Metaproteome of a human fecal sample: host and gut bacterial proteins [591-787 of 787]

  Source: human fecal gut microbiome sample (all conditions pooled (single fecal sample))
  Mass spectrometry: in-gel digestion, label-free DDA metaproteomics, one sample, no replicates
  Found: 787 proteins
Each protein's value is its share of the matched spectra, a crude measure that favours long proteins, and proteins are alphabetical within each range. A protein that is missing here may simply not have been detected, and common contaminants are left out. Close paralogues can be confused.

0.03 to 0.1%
  adk Adenylate kinase from Phocaeicola vulgatus
  adk Adenylate kinase from Agathobacter rectalis
  aglB 6-phospho-alpha-glucosidase from Faecalibacterium prausnitzii
  ahpC Alkyl hydroperoxide reductase C from Bacteroides thetaiotaomicron
  ANACAC_01149 Butyryl-CoA:acetate CoA-transferase from Anaerostipes caccae
  ANACAC_01346 Acyl-CoA dehydrogenase, C-terminal domain protein from Anaerostipes caccae
  APOD Apolipoprotein D from Homo sapiens
  argG Argininosuccinate synthase from Faecalibacterium prausnitzii
  asd Aspartate-semialdehyde dehydrogenase from Faecalibacterium prausnitzii
  asnS_1 Aspartate--tRNA ligase from Faecalibacterium prausnitzii
  atpA_2 V-type ATP synthase alpha chain from Blautia wexlerae
  atpD ATP synthase subunit beta from Bacteroides thetaiotaomicron
  ATRN Attractin from Homo sapiens
  B5G17_02400 Nitrogen-fixing protein NifU from Bacteroides uniformis
  B5G17_05735 MFS transporter from Bacteroides uniformis
  BatF92_25060 Heat shock protein Hsp20 from Bacteroides thetaiotaomicron
  BatF92_35430 SusC/RagA family TonB-linked outer membrane protein from Bacteroides thetaiotaomicron
  BHV80_14325 GDP-mannose 4,6-dehydratase from Phocaeicola vulgatus
  Bun01g_02590 Lipoprotein from Bacteroides uniformis
  BVLFYP11_04045 DUF4988 domain-containing protein from Phocaeicola vulgatus
  BWLFYP14_00388 NIF system FeS cluster assembly NifU N-terminal domain-containing protein from Blautia wexlerae
  BWLFYP14_02104 DUF4867 family protein from Blautia wexlerae
  BWLFYP14_02541 4Fe-4S ferredoxin from Blautia wexlerae
  BWLFYP14_02611 Cytidylate kinase from Blautia wexlerae
  BWLFYP14_02617 Twitching motility protein PilT from Blautia wexlerae
  C4N21_01010 Butyryl-CoA:acetate CoA-transferase from Faecalibacterium prausnitzii
  C4N21_02875 Pyruvate, phosphate dikinase from Faecalibacterium prausnitzii
  C4N21_06360 Adenine phosphoribosyltransferase from Faecalibacterium prausnitzii
  C4N22_05140 Acetyl-CoA acetyltransferase from Faecalibacterium prausnitzii
  C4N22_07910 CdaR family transcriptional regulator from Faecalibacterium prausnitzii
  C4N25_09980 Sugar ABC transporter ATP-binding protein from Faecalibacterium prausnitzii
  C4N25_10950 D-galactose/methyl-galactoside binding periplasmic protein MglB from Faecalibacterium prausnitzii
  C4N26_00535 Uncharacterized protein from Faecalibacterium prausnitzii
  C4N26_05470 M18 family aminopeptidase from Faecalibacterium prausnitzii
  C4N26_11675 cysteine desulfurase from Faecalibacterium prausnitzii
  C4N26_13500 Electron transfer flavoprotein subunit alpha/FixB family protein from Faecalibacterium prausnitzii
  C4N26_13510 Acyl-CoA dehydrogenase from Faecalibacterium prausnitzii
  C4N27_08515 Elongation factor G from Faecalibacterium prausnitzii
  carB_2 Carbamoyl phosphate synthase large chain from Blautia wexlerae
  ccmK2_1 BMC domain-containing protein from Blautia wexlerae
  CDH1 Cadherin-1 from Homo sapiens
  CDHR5 Cadherin-related family member 5 from Homo sapiens
  CGS50_001485 Acetyl-CoA acetyltransferase from Faecalibacterium prausnitzii
  CGS55_01495 DUF1846 domain-containing protein from Faecalibacterium prausnitzii
  CGS58_12890 ABC transporter substrate-binding protein from Faecalibacterium prausnitzii
  CGS59_05965 ABC transporter substrate-binding protein from Faecalibacterium prausnitzii
  CHR60_08780 Phosphoribosylformylglycinamidine synthase from Faecalibacterium prausnitzii
  CHR60_09065 Uncharacterized protein from Faecalibacterium prausnitzii
  CPA2 Carboxypeptidase A2 from Homo sapiens
  CPO Carboxypeptidase O from Homo sapiens
  CTSG Cathepsin G from Homo sapiens
  CTSS Cathepsin S from Homo sapiens
  cysK Cysteine synthase from Anaerostipes caccae
  ddh Meso-diaminopimelate D-dehydrogenase from Blautia wexlerae
  deoD Uridine phosphorylase from Faecalibacterium prausnitzii
  DLD Dihydrolipoyl dehydrogenase, mitochondrial from Homo sapiens
  dnaK_1 Chaperone protein DnaK from Faecalibacterium prausnitzii
  DW028_01455 Flagellin from Agathobacter rectalis
  DW028_01585 D-3-phosphoglycerate dehydrogenase from Agathobacter rectalis
  DW150_11600 SusC/RagA family TonB-linked outer membrane protein from Phocaeicola vulgatus
  DW150_14955 Class II fructose-1,6-bisphosphate aldolase from Phocaeicola vulgatus
  DW150_21100 Biopolymer transporter ExbD from Phocaeicola vulgatus
  DW193_06695 Hsp20/alpha crystallin family protein from Phocaeicola vulgatus
  DW758_18170 Alpha-xylosidase from Bacteroides uniformis
  DW780_20510 Glycoside hydrolase family 92 protein from Bacteroides thetaiotaomicron
  DW905_03350 Oleate hydratase from Faecalibacterium prausnitzii
  DW912_10335 Glycoside hydrolase family 43 protein from Agathobacter rectalis
  DWV78_03170 Phosphoglucomutase from Agathobacter rectalis
  DWW27_19660 Glutamate dehydrogenase from Phocaeicola vulgatus
  DWX04_01655 Acetyl-CoA hydrolase/transferase family protein from Phocaeicola vulgatus
  DWY38_06225 SIS domain-containing protein from Agathobacter rectalis
  DWY92_19395 RagB/SusD family nutrient uptake outer membrane protein from Bacteroides uniformis
  DWZ04_03265 ABC transporter ATP-binding protein from Faecalibacterium prausnitzii
  DWZ04_05205 Phosphoribosylaminoimidazolecarboxamide formyltransferase from Faecalibacterium prausnitzii
  DWZ04_13850 Ricin-type beta-trefoil lectin domain protein from Faecalibacterium prausnitzii
  DXC16_12655 Glycoside hydrolase family 97 protein from Phocaeicola vulgatus
  DXC91_16385 Alkaline phosphatase from Bacteroides uniformis
  DXD13_04370 ribose-phosphate diphosphokinase from Agathobacter rectalis
  DXD46_21140 Beta-galactosidase from Phocaeicola vulgatus
  efp Elongation factor P from Phocaeicola vulgatus
  eno Enolase from Bacteroides thetaiotaomicron
  ENPP3 Ectonucleotide pyrophosphatase/phosphodiesterase family member 3 from Homo sapiens
  ERS852457_02876 Putative TonB-dependent outer membrane receptor protein from Phocaeicola vulgatus
  ERS852478_00776 Carbohydrate ABC transporter substrate-binding protein from Blautia wexlerae
  ERS852478_01799 Probable Hsp20 family chaperone from Blautia wexlerae
  ERS852497_02289 Probable Hsp20 family chaperone from Agathobacter rectalis
  fabG 3-oxoacyl-[acyl-carrier-protein] reductase from Phocaeicola vulgatus
  FAHD1 Oxaloacetate tautomerase FAHD1, mitochondrial from Homo sapiens
  fdhF Formate dehydrogenase H from Blautia wexlerae
  folD Bifunctional protein FolD from Phocaeicola vulgatus
  folD Bifunctional protein FolD from Blautia wexlerae
  FTH1 Ferritin heavy chain from Homo sapiens
  ftnA_1 Ferritin from Phocaeicola vulgatus
  ftsZ Cell division protein FtsZ from Faecalibacterium prausnitzii
  G4319_04325 Uncharacterized protein from Agathobacter rectalis
  G4952_05740 Elongation factor G from Blautia wexlerae
  G4952_09375 PucR family transcriptional regulator from Blautia wexlerae
  G4952_10865 Aspartokinase from Blautia wexlerae
  G4952_13930 Amylosucrase from Blautia wexlerae
  galE UDP-glucose 4-epimerase from Agathobacter rectalis
  galE UDP-glucose 4-epimerase from Faecalibacterium prausnitzii
  GAN91_03105 tryptophan synthase from Bacteroides thetaiotaomicron
  GAP41_16510 PhoH family protein from Bacteroides uniformis
  gapA_1 Glyceraldehyde-3-phosphate dehydrogenase from Bacteroides uniformis
  GKD85_00790 MBL fold metallo-hydrolase from Faecalibacterium prausnitzii
  GKD95_01435 IMP dehydrogenase from Faecalibacterium prausnitzii
  GKD95_01680 Acetyl-CoA acetyltransferase from Faecalibacterium prausnitzii
  glgC_4 Glucose-1-phosphate adenylyltransferase from Blautia wexlerae
  glgD Glucose-1-phosphate adenylyltransferase subunit GlgD from Faecalibacterium prausnitzii
  glgP Alpha-1,4 glucan phosphorylase from Faecalibacterium prausnitzii
  glnS Glutamine--tRNA ligase from Agathobacter rectalis
  gltD_1 Glutamate synthase from Agathobacter rectalis
  gpmI 2,3-bisphosphoglycerate-independent phosphoglycerate mutase from Agathobacter rectalis
  gpmI 2,3-bisphosphoglycerate-independent phosphoglycerate mutase from Faecalibacterium prausnitzii
  groS Co-chaperonin GroES from Faecalibacterium prausnitzii
  GT712_03210 ABC transporter substrate-binding protein from Blautia wexlerae
  GT712_12315 DUF5110 domain-containing protein from Blautia wexlerae
  GT728_12620 5,10-methylene tetrahydromethanopterin reductase from Blautia wexlerae
  hisS Histidine--tRNA ligase from Phocaeicola vulgatus
  HP Haptoglobin from Homo sapiens
  IGHV3-30-5 Immunoglobulin heavy variable 3-30-5 from Homo sapiens
  kduI_1 4-deoxy-L-threo-5-hexosulose-uronate ketol-isomerase from Phocaeicola vulgatus
  KSX14_18070 Cytosol non-specific dipeptidase from Phocaeicola vulgatus
  ldh L-lactate dehydrogenase from Blautia wexlerae
  leuA 2-isopropylmalate synthase from Blautia wexlerae
  leuS Leucine--tRNA ligase from Faecalibacterium prausnitzii
  LGALS4 Galectin-4 from Homo sapiens
  LI282_22360 TonB-dependent receptor from Phocaeicola vulgatus
  LIZ56_07345 branched-chain-amino-acid transaminase from Agathobacter rectalis
  LIZ82_03475 N,N'-diacetylchitobiose phosphorylase from Agathobacter rectalis
  LK487_00085 IMP cyclohydrolase from Agathobacter rectalis
  lpxC Multifunctional fusion protein from Phocaeicola vulgatus
  lysC_2 Aspartokinase from Bacteroides thetaiotaomicron
  LYZ Lysozyme C from Gallus gallus
  malP Alpha-glucan phosphorylase from Bacteroides thetaiotaomicron
  mce Lactoylglutathione lyase and-like protein from Bacteroides thetaiotaomicron
  mdh Malate dehydrogenase from Bacteroides uniformis
  metK_1 S-adenosylmethionine synthase from Agathobacter rectalis
  metK_2 S-adenosylmethionine synthase from Blautia wexlerae
  mucD Deoxyribonuclease HsdR from Phocaeicola vulgatus
  nagA N-acetylglucosamine-6-phosphate deacetylase from Faecalibacterium prausnitzii
  nagB Glucosamine-6-phosphate deaminase from Faecalibacterium prausnitzii
  nagB Glucosamine-6-phosphate deaminase from Bacteroides thetaiotaomicron
  nqrA Na(+)-translocating NADH-quinone reductase subunit A from Bacteroides uniformis
  nuoE_1 NAD(P)H-dependent oxidoreductase subunit E from Blautia wexlerae
  pfkA ATP-dependent 6-phosphofructokinase from Anaerostipes caccae
  pfkA_2 ATP-dependent 6-phosphofructokinase from Phocaeicola vulgatus
  pgcA Phospho-sugar mutase from Phocaeicola vulgatus
  pgcA_2 Phosphoglucomutase from Blautia wexlerae
  PNE45_15325 Starch-binding protein from Agathobacter rectalis
  PNLIPRP2 Pancreatic lipase-related protein 2 from Homo sapiens
  POZ24_13435 RagB/SusD family nutrient uptake outer membrane protein from Bacteroides uniformis
  pta Phosphate acetyltransferase from Agathobacter rectalis
  purH Bifunctional purine biosynthesis protein PurH from Blautia wexlerae
  purL Phosphoribosylformylglycinamidine synthase from Phocaeicola vulgatus
  purM Phosphoribosylformylglycinamidine cyclo-ligase from Blautia wexlerae
  pyk Pyruvate kinase from Phocaeicola vulgatus
  pyrE Orotate phosphoribosyltransferase from Agathobacter rectalis
  pyrF Orotidine 5'-phosphate decarboxylase from Faecalibacterium prausnitzii
  pyrH Uridylate kinase from Faecalibacterium prausnitzii
  rhaA L-rhamnose isomerase from Phocaeicola vulgatus
  rhaB Rhamnulokinase from Blautia wexlerae
  rhaD Rhamnulose-1-phosphate aldolase from Phocaeicola vulgatus
  RNASE3 Eosinophil cationic protein from Homo sapiens
  rplA Large ribosomal subunit protein uL1 from Anaerostipes caccae
  rplC Large ribosomal subunit protein uL3 from Blautia wexlerae
  rplE Large ribosomal subunit protein uL5 from Phocaeicola vulgatus
  rplL Large ribosomal subunit protein bL12 from Anaerostipes caccae
  rplM Large ribosomal subunit protein uL13 from Bacteroides uniformis
  rplU Large ribosomal subunit protein bL21 from Bacteroides uniformis
  rplU Large ribosomal subunit protein bL21 from Agathobacter rectalis
  rplV Large ribosomal subunit protein uL22 from Phocaeicola vulgatus
  rplW 50S ribosomal protein L23 from Blautia wexlerae
  rplY Large ribosomal subunit protein bL25 from Phocaeicola vulgatus
  rpoB DNA-directed RNA polymerase subunit beta from Phocaeicola vulgatus
  rpsB Small ribosomal subunit protein uS2 from Bacteroides thetaiotaomicron
  rpsC Small ribosomal subunit protein uS3 from Anaerostipes caccae
  rpsE Small ribosomal subunit protein uS5 from Bacteroides uniformis
  rpsF Small ribosomal subunit protein bS6 from Phocaeicola vulgatus
  rpsJ Small ribosomal subunit protein uS10 from Agathobacter rectalis
  rpsK Small ribosomal subunit protein uS11 from Faecalibacterium prausnitzii
  rpsM Small ribosomal subunit protein uS13 from Phocaeicola vulgatus
  rpsM Small ribosomal subunit protein uS13 from Faecalibacterium prausnitzii
  S100A8 Protein S100-A8 from Homo sapiens
  S100A9 Protein S100-A9 from Homo sapiens
  sacA beta-fructofuranosidase from Faecalibacterium prausnitzii
  srrA_1 Stage 0 sporulation protein A homolog from Faecalibacterium prausnitzii
  T1815_24091 Glutamate dehydrogenase from Agathobacter rectalis
  thiC Phosphomethylpyrimidine synthase from Phocaeicola vulgatus
  thrS Threonine--tRNA ligase from Phocaeicola vulgatus
  tktA Transketolase from Blautia wexlerae
  tpiA Triosephosphate isomerase from Bacteroides uniformis
  tsf Elongation factor Ts from Faecalibacterium prausnitzii
  tyrS Tyrosine--tRNA ligase from Bacteroides uniformis
  ugpC sn-glycerol-3-phosphate ABC transporter ATP-binding protein UgpC from Faecalibacterium prausnitzii
  xynB_4 Beta-xylosidase from Agathobacter rectalis
  ylqB Peptidase C-terminal archaeal/bacterial domain-containing protein from Agathobacter rectalis